== XP_020941908.1, guanine nucleotide-binding protein G(I)/G(S)/G(T) subunit beta-2 in Sus scrofa ==

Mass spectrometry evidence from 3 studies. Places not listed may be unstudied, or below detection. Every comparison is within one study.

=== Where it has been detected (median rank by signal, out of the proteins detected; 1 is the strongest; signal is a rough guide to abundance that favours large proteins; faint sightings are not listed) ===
  muscle satellite cells — no. 520 of 2700 (1 study)
  skeletal muscle (thigh) — no. 640 of 1700 (1 study)
  skeletal muscle — no. 710 of 2100 (1 study)
  skeletal muscle (upper arm) — no. 630 of 1600 (1 study)
  heart — no. 840 of 1700 (1 study)

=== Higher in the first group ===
  skeletal muscle of domestic pigs | DMD exon 52 deletion vs wild type, younger than 1 week | 1.5-fold (n=4)